**PRMT3 Protein arginine N-methyltransferase 3, Homo sapiens [O60678] (entries 1 to 262 of 524)**

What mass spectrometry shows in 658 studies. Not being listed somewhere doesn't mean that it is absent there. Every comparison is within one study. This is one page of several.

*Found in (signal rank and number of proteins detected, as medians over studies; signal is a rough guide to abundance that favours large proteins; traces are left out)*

  BLM cells [rank 460 of 7700 (1 study)]
  NCI-H1975 cells [rank 500 of 7900 (1 study)]
  SK-MEL-147 cells [rank 620 of 8000 (1 study)]
  MUTZ-3 cells [rank 460 of 4200 (1 study)]
  LPS141 cells [rank 780 of 8200 (1 study)]
  cultured breast cell line [rank 920 of 6900 (1 study)]
  D283 Med cells [rank 1300 of 9600 (1 study)]
  lymphoma cell lines [rank 1300 of 9100 (1 study)]
  mammary epithelial and breast cancer cell lines [rank 890 of 4300 (1 study)]
  imBMEP-A cells [rank 820 of 3500 (1 study)]
  QBI-293 cells [rank 1200 of 7000 (1 study)]
  NCI-H1568 cells [rank 1200 of 7200 (1 study)]
  Burkitt lymphoma tumor [rank 1000 of 4900 (1 study)]
  MEL202 R625G-DEG cells [rank 1300 of 7900 (1 study)]
  Patu-T cells [rank 780 of 2800 (1 study)]
  HEK293T cells (Homo sapiens with Severe acute respiratory syndrome coronavirus 2) [rank 1100 of 5200 (1 study)]
  hematopoietic stem cells [rank 910 of 3500 (1 study)]
  low-grade serous ovarian cancer cells [rank 900 of 3400 (1 study)]
  iPSC-derived midbrain progenitor cells [rank 1300 of 6700 (1 study)]
  JJN-3 cells [rank 1500 of 8400 (1 study)]
  LS1034 cells [rank 1400 of 7900 (1 study)]
  HCT-15 cells [rank 1300 of 5400 (1 study)]
  A549-hACE2 cells (Homo sapiens with Severe acute respiratory syndrome coronavirus 2) [rank 1400 of 6700 (1 study)]
  Ramos cells [rank 1300 of 5500 (4 studies, 1100 to 2400)]
  A549 cells (Homo sapiens with Simian adenovirus Y25 with Severe acute respiratory syndrome coronavirus 2) [rank 1400 of 6400 (1 study)]
  Panc 10.05 cells [rank 1300 of 5500 (1 study)]
  SK-N-BE(2) cells [rank 1500 of 6600 (2 studies, 1200 to 1800)]
  LNCaP AI cells [rank 1500 of 6700 (1 study)]
  THP-1 macrophages (Homo sapiens with Vaccinia virus) [rank 1600 of 7200 (1 study)]
  SNU-C5 cells (Homo sapiens with Escherichia coli) [rank 1800 of 9100 (1 study)]
  SNU-423 cells [rank 1500 of 6600 (1 study)]
  OE19 cells [rank 1100 of 3200 (1 study)]
  293T cells (Homo sapiens with Severe acute respiratory syndrome coronavirus 2) [rank 1700 of 7600 (1 study)]
  cervical squamous cell carcinoma cells [rank 1500 of 6300 (1 study)]
  A549-hACE2 cells [rank 1600 of 6700 (1 study)]
  TIG-3 cells [rank 1600 of 6700 (1 study)]
  SNU-C5 cells [rank 1800 of 8000 (1 study)]
  Panc-1 cells [rank 1600 of 6600 (5 studies, 1200 to 2100)]
  coronary artery smooth muscle cells [rank 1300 of 4000 (1 study)]
  HCCLM3 cells [rank 1500 of 5800 (1 study)]
  H460 cells [rank 1600 of 6500 (1 study)]
  NCI-H292 cells [rank 1600 of 6000 (1 study)]
  SW1463 cells [rank 1900 of 8600 (1 study)]
  SiHa cells (Homo sapiens with Human papillomavirus type 16) [rank 1300 of 3900 (1 study)]
  AsPC-1 cells [rank 1600 of 5300 (2 studies)]
  293T cells [rank 1600 of 5400 (2 studies, 1500 to 1700)]
  K029A cells [rank 1800 of 6600 (1 study)]
  SW480 cells [rank 1800 of 6900 (7 studies, 1200 to 3200)]
  SeAx cells [rank 1300 of 3500 (1 study)]
  JeKo-1 cells [rank 1700 of 5500 (1 study)]
  SK-N-BE(2) cells (Homo sapiens with Human alphaherpesvirus 3) [rank 1700 of 5600 (1 study)]
  A549 cells (Homo sapiens with Influenza B virus) [rank 1700 of 5300 (1 study)]
  LM2 cells [rank 2000 of 7400 (1 study)]
  HAP1 cells [rank 2000 of 7100 (10 studies, middle half 1500 to 2400)]
  GSC456 glioblastoma stem cells [rank 1900 of 7000 (1 study)]
  prostate cancer organoids [rank 2000 of 7100 (1 study)]
  embryonic stem cells [rank 2000 of 7200 (5 studies, 1900 to 2800)]
  mesangial cells [rank 2000 of 6800 (1 study)]
  glioblastoma cells [rank 2000 of 7200 (3 studies, 1600 to 5800)]
  K562 cells [rank 1900 of 6000 (22 studies, middle half 1500 to 2300)]
  HaCaT cells [rank 2000 of 7100 (4 studies, 1000 to 3000)]
  A549 cells [rank 1900 of 6400 (25 studies, middle half 1400 to 2400)]
  neuroblastoma cells [rank 1500 of 3800 (1 study)]
  EGI-1 cells [rank 1900 of 5800 (1 study)]
  glioma stem cells [rank 2000 of 7000 (3 studies, 1900 to 3100)]
  HFFF-TERT fibroblasts (Homo sapiens with human cytomegalovirus) [rank 1900 of 5800 (1 study)]
  RC-K8 cells [rank 2200 of 7800 (1 study)]
  PC-3 and PC-3M cells [rank 1300 of 2600 (1 study)]
  HEK293 Flp-In cells [rank 2300 of 8400 (1 study)]
  SW620 cells [rank 2000 of 6700 (4 studies, 1400 to 2300)]
  HaCaT cells (Homo sapiens with Human alphaherpesvirus 1) [rank 1900 of 5800 (1 study)]
  skeletal muscle fibers [rank 1200 of 2400 (1 study)]
  SaOS-2 cells [rank 2100 of 7000 (1 study)]
  HFFF2 cells (Homo sapiens with Human betaherpesvirus 5) [rank 2100 of 6800 (1 study)]
  A431 cells [rank 2000 of 6200 (4 studies, 450 to 3500)]
  HMC3 cells [rank 2300 of 8200 (1 study)]
  HUVEC-CS cells [rank 2000 of 5900 (1 study)]
  A549 cells (Homo sapiens with Influenza A virus) [rank 2200 of 7100 (4 studies, 1400 to 3900)]
  MO3.13 cells [rank 1500 of 3200 (1 study)]
  OECM-1 cells [rank 2100 of 6700 (1 study)]
  soleus muscle [rank 2000 of 5800 (1 study)]
  NCI-H929 cells [rank 2400 of 8500 (1 study)]
  A375 cells [rank 2000 of 5900 (10 studies, middle half 1900 to 2600)]
  Caco-2 cells [rank 2000 of 5700 (4 studies, 1700 to 3800)]
  NT2-D1 cells [rank 1800 of 4800 (1 study)]
  SKOV3-IP1 cells [rank 2100 of 6300 (1 study)]
  NB1 cells [rank 2500 of 8300 (2 studies, 2000 to 2900)]
  SCC13 cells [rank 1800 of 4400 (1 study)]
  A549-ACE2 cells [rank 2000 of 5700 (3 studies, 1900 to 2700)]
  fibroblasts (Homo sapiens with human cytomegalovirus) [rank 2200 of 6600 (1 study)]
  MOLT-4 cells [rank 2000 of 5600 (2 studies, 1900 to 2200)]
  Flp-In 293 cells [rank 2400 of 7700 (1 study)]
  NALM-6 cells [rank 2500 of 8100 (1 study)]
  tumor pericytes [rank 2100 of 5600 (1 study)]
  A375R cells [rank 2100 of 5600 (1 study)]
  colorectal cancer organoids [rank 2200 of 6300 (2 studies, 1700 to 2700)]
  HEK293T cells [rank 2100 of 5600 (39 studies, middle half 1400 to 2500)]
  choroid plexus organoids [rank 2200 of 6300 (1 study)]
  prostate cancer cells [rank 2700 of 9600 (1 study)]
  trophectoderm-like cells [rank 2600 of 8600 (1 study)]
  Hep3B2.1-7 cells [rank 2300 of 6600 (1 study)]
  SUM159PT cells [rank 2100 of 5600 (5 studies, 810 to 2500)]
  induced pluripotent stem cells [rank 2500 of 7800 (13 studies, middle half 2000 to 2800)]
  Huh7 cells (Homo sapiens with Severe acute respiratory syndrome coronavirus 2) [rank 2400 of 7600 (1 study)]
  pancreatic cancer cells [rank 2200 of 6300 (3 studies, 2000 to 2300)]
  NCI-H660 cells [rank 2800 of 9500 (1 study)]
  MDA-MB-231-LM2 cells [rank 2100 of 5600 (1 study)]
  A549-ACE2 cells (Homo sapiens with Severe acute respiratory syndrome-related coronavirus) [rank 2100 of 5700 (1 study)]
  1321N1 cells [rank 3000 of 11000 (1 study)]
  naive pluripotent stem cells [rank 1900 of 4300 (1 study)]
  HL-60 cells [rank 2100 of 5500 (4 studies, 1500 to 2700)]
  MCF10A cells [rank 2400 of 6800 (6 studies, 1600 to 4000)]
  RS4;11 cells [rank 2200 of 5800 (1 study)]
  HEK293 cells [rank 2300 of 6500 (40 studies, middle half 1800 to 2800)]
  GAMG cells [rank 2500 of 7400 (1 study)]
  SK-MEL-28 cells [rank 3000 of 11000 (1 study)]
  UM-UC-3 cells [rank 1900 of 4100 (2 studies, 1700 to 2000)]
  U1 cells (Homo sapiens with Human immunodeficiency virus 1) [rank 2300 of 6400 (1 study)]
  U2OS cells [rank 2400 of 6700 (11 studies, middle half 2100 to 3400)]
  TEX cells [rank 2400 of 6800 (1 study)]
  DU145 cells [rank 2300 of 6200 (2 studies, 1900 to 2600)]
  MCF-7 cells [rank 2300 of 6400 (21 studies, middle half 2100 to 2700)]
  MDA-MB-231 cells [rank 2200 of 5600 (23 studies, middle half 1800 to 2600)]
  A549 cells (Homo sapiens with Human adenovirus C serotype 5) [rank 2200 of 5600 (1 study)]
  MFM223 and MDA-MB-231 cells [rank 2500 of 6900 (1 study)]
  SK-BR-3 cells [rank 2200 of 5600 (1 study)]
  Jurkat cells [rank 2400 of 6700 (12 studies, middle half 1800 to 2800)]
  SW480 and SW620 cells [rank 1800 of 3700 (1 study)]
  Ewing sarcoma xenograft tumors (Homo sapiens with Mus musculus) [rank 2200 of 5600 (1 study)]
  SCaBER cells [rank 2200 of 5400 (1 study)]
  A549-ACE2 cells (Homo sapiens with Severe acute respiratory syndrome coronavirus 2) [rank 2300 of 5700 (3 studies, 1900 to 2500)]
  SK-HEP-1 cells [rank 1800 of 3600 (1 study)]
  143B cells [rank 2000 of 4500 (1 study)]
  HEK293A cells [rank 2000 of 4400 (1 study)]
  A431/CCKBR cells [rank 1800 of 3500 (1 study)]
  A2780 cells [rank 2600 of 7300 (3 studies, 1700 to 2700)]
  WM239A cells [rank 2600 of 7200 (1 study)]
  HBEC3-KT cells [rank 2100 of 4600 (1 study)]
  cancer cell lines [rank 2500 of 6900 (2 studies, 1000 to 4000)]
  SK-MEL-2 cells [rank 2500 of 6600 (1 study)]
  T24 cells [rank 2700 of 7700 (2 studies, 1600 to 3800)]
  BeWo b30 cells [rank 2000 of 4000 (1 study)]
  hTERT RPE-1 cells [rank 2600 of 7100 (3 studies, 1200 to 3500)]
  THP-1 macrophages [rank 2300 of 5500 (4 studies, 1700 to 3500)]
  epithelial cells [rank 1700 of 2900 (1 study)]
  T2 cells [rank 2100 of 4700 (1 study)]
  OCI-Ly1 cells [rank 2800 of 7900 (1 study)]
  SW1990 cells [rank 2600 of 7000 (1 study)]
  mesenchymal stem cells [rank 2600 of 6900 (2 studies, 1400 to 3800)]
  MIA PaCa-2 cells [rank 2500 of 6100 (9 studies, middle half 2100 to 2700)]
  activated CD4+ T cells [rank 1800 of 3400 (1 study)]
  KG-1 cells [rank 2400 of 6000 (1 study)]
  PSN1 cells [rank 3000 of 8900 (1 study)]
  U937 cells [rank 2300 of 5400 (6 studies, 1200 to 2900)]
  UT-7 cells [rank 2400 of 5900 (1 study)]
  U-87 MG cells [rank 2800 of 7900 (2 studies, 2700 to 2900)]
  PC-3 cells [rank 2600 of 6900 (7 studies, 1700 to 4300)]
  LGG275 astrocytoma cells [rank 2300 of 5300 (1 study)]
  T-REx-293 cells [rank 2700 of 7100 (2 studies, 2000 to 3400)]
  A-498 cells [rank 2400 of 5300 (2 studies, 2100 to 2600)]
  H1299 cells [rank 2800 of 7300 (3 studies, 1800 to 4300)]
  induced neurons [rank 2800 of 7600 (3 studies, 2500 to 4000)]
  Caki-1 cells [rank 1900 of 3400 (1 study)]
  MCF7 and T47D cells [rank 2800 of 7400 (1 study)]
  prostate tumor orthograft (Homo sapiens with Mus musculus) [rank 1800 of 3000 (1 study)]
  MelJuSo cells [rank 2700 of 6700 (1 study)]
  head and neck squamous cell carcinoma tumor [rank 3200 of 9200 (1 study)]
  MD55A3 cells [rank 2900 of 7700 (1 study)]
  IMR-32 cells [rank 1900 of 3200 (1 study)]
  NIH:OVCAR-3 cells [rank 2400 of 4900 (1 study)]
  HT-1080 cells [rank 2400 of 5000 (5 studies, 1700 to 2600)]
  metastatic pancreatic ductal adenocarcinoma tumor [rank 2800 of 7000 (1 study)]
  H9 embryonic stem cells [rank 2300 of 4600 (1 study)]
  MV4-11 cells [rank 2600 of 6000 (5 studies, 2300 to 3900)]
  MM6 cells [rank 2600 of 5900 (1 study)]
  N/TERT keratinocytes [rank 2400 of 4700 (1 study)]
  HCT116 cells [rank 2700 of 6000 (25 studies, middle half 1900 to 2900)]
  CHLA-266 cells [rank 1800 of 2700 (1 study)]
  Flp-In T-REx 293 cells [rank 3100 of 8300 (1 study)]
  iPSC-derived cardiomyocytes [rank 3200 of 8600 (2 studies)]
  HFFF-TERT fibroblasts (Homo sapiens with Human betaherpesvirus 5) [rank 2900 of 7000 (2 studies, 2800 to 3000)]
  SKM-1 cells [rank 2700 of 6000 (1 study)]
  T47D cells [rank 2600 of 5700 (4 studies, 2300 to 3100)]
  cultured cancer cells [rank 3200 of 8300 (1 study)]
  SD-1 cells [rank 2600 of 5700 (1 study)]
  AML cells [rank 2800 of 6200 (2 studies, 2000 to 3500)]
  HEL92.1.7 cells [rank 2700 of 5800 (1 study)]
  H441 cells [rank 3100 of 7700 (2 studies, 3000 to 3300)]
  osteosarcoma cells [rank 3000 of 7100 (1 study)]
  SH-SY5Y cells [rank 3200 of 8000 (10 studies, middle half 2900 to 4100)]
  KG-1a cells [rank 2700 of 6000 (1 study)]
  bone marrow mesenchymal stem cells [rank 2600 of 5500 (2 studies, 1900 to 3400)]
  Expi293F cells [rank 2100 of 3400 (1 study)]
  LS174T cells [rank 2100 of 3500 (1 study)]
  PL-21 cells [rank 2700 of 5700 (1 study)]
  KYSE-270 cells [rank 3200 of 8300 (1 study)]
  cholangiocytes [rank 3100 of 7500 (1 study)]
  breast tumor [rank 2300 of 4100 (1 study)]
  Mono-Mac-6 cells [rank 2800 of 6000 (1 study)]
  neural stem cells [rank 3300 of 8400 (2 studies, 3000 to 3500)]
  SEM cells [rank 3200 of 8100 (1 study)]
  LNCaP cells [rank 2800 of 6300 (4 studies, 2200 to 3300)]
  telencephalic organoids [rank 2800 of 5900 (1 study)]
  SET-2 cells [rank 2800 of 5900 (1 study)]
  iPSC-derived microglia [rank 2900 of 6500 (1 study)]
  A673 cells [rank 2800 of 5900 (2 studies, 2500 to 3100)]
  neural progenitor cells [rank 3100 of 7300 (3 studies, 3000 to 3100)]
  ME-1 cells [rank 2800 of 5800 (1 study)]
  BJ-5ta cells [rank 2900 of 6400 (1 study)]
  H4 neuroglioma cells [rank 2200 of 3500 (1 study)]
  DLD-1 cells [rank 2500 of 4600 (7 studies, 1000 to 3300)]
  LM3 cells [rank 2700 of 5300 (1 study)]
  iPSC-derived neurons [rank 3300 of 8100 (3 studies, 2600 to 5500)]
  1BR3-hTERT cells [rank 3200 of 7400 (1 study)]
  differentiated neural progenitor cells [rank 2900 of 5900 (1 study)]
  pluripotent stem cells [rank 2800 of 5600 (1 study)]
  2102Ep cells [rank 2200 of 3200 (1 study)]
  aortic smooth muscle cells [rank 2800 of 5300 (1 study)]
  hESC-derived organoids [rank 3200 of 7200 (1 study)]
  SK-OV-3 cells [rank 2700 of 4900 (2 studies, 2400 to 2900)]
  SU.86.86 cells [rank 3400 of 7900 (1 study)]
  22Rv1 cells [rank 3000 of 6000 (4 studies, 2300 to 3400)]
  colon cancer cells [rank 3000 of 6100 (1 study)]
  LS180 cells [rank 4000 of 11000 (1 study)]
  HFFF2 cells [rank 3100 of 6700 (1 study)]
  iPSC-derived cardiomyocyte differentiation culture [rank 2500 of 4400 (1 study)]
  PLB-985 cells [rank 3000 of 5900 (1 study)]
  A549 cells (Homo sapiens with Severe acute respiratory syndrome coronavirus 2) [rank 2500 of 4100 (4 studies, 1300 to 3100)]
  LP-1 cells [rank 3500 of 8100 (1 study)]
  OV81.2 cells [rank 3300 of 7200 (1 study)]
  bladder cancer cell lines [rank 2700 of 4900 (1 study)]
  MRC-5 cells (Homo sapiens with Simian adenovirus Y25 with Severe acute respiratory syndrome coronavirus 2) [rank 3000 of 5900 (1 study)]
  Mast97 cells [rank 3600 of 8700 (1 study)]
  OCI-AML3 cells [rank 2800 of 5100 (2 studies, 2600 to 2900)]
  urothelial cells [rank 3400 of 7500 (1 study)]
  KCNR cells [rank 3600 of 8700 (1 study)]
  ES-2 cells [rank 2700 of 4800 (1 study)]
  urothelial cells (Homo sapiens with BK polyomavirus) [rank 3400 of 7500 (1 study)]
  ARPE-19 cells [rank 3200 of 6600 (2 studies, 1900 to 4500)]
  Hs 578T cells [rank 2900 of 5600 (2 studies, 2800 to 3100)]
  OCI-AML5 cells [rank 3000 of 5900 (1 study)]
  HFFF-TERT fibroblasts [rank 3300 of 6900 (2 studies, 2900 to 3600)]
  dermal microvascular endothelial cells [rank 3200 of 6700 (2 studies, 3200 to 3300)]
  NCI-H23 cells [rank 2900 of 5400 (2 studies, 1200 to 4700)]
  cancer-associated fibroblasts [rank 3300 of 6700 (2 studies, 2600 to 3900)]
  BT-474 cells [rank 3000 of 5800 (4 studies, 2400 to 3700)]
  melanoma [rank 3400 of 7400 (2 studies, 2600 to 4300)]
  SIG-M5 cells [rank 3000 of 5800 (1 study)]
  BxPC-3 cells [rank 2300 of 3400 (2 studies)]
  HFFF-TERT fibroblasts (Homo sapiens with Vaccinia virus) [rank 3300 of 6900 (2 studies, 3000 to 3600)]
  BT-20 cells [rank 3100 of 6000 (2 studies, 2400 to 3800)]
  placenta barrier model [rank 3400 of 7000 (1 study)]
  colon organoids [rank 3500 of 7500 (1 study)]
  OVCAR-8 cells [rank 3200 of 6300 (2 studies)]
  keratinocytes [rank 2600 of 4200 (4 studies, 2000 to 2900)]
  OKF6/TERT1 cells [rank 2600 of 4100 (1 study)]
  RD cells [rank 3500 of 7700 (2 studies, 3200 to 3900)]
  kidney tubular epithelial cells [rank 3900 of 9200 (1 study)]
  H4 cells [rank 2900 of 5100 (1 study)]
  SK-N-BE(2)-C cells [rank 2800 of 4700 (1 study)]
  stem cell-derived cerebral organoids [rank 3100 of 5600 (1 study)]
  Ewing sarcoma cells [rank 3500 of 7300 (1 study)]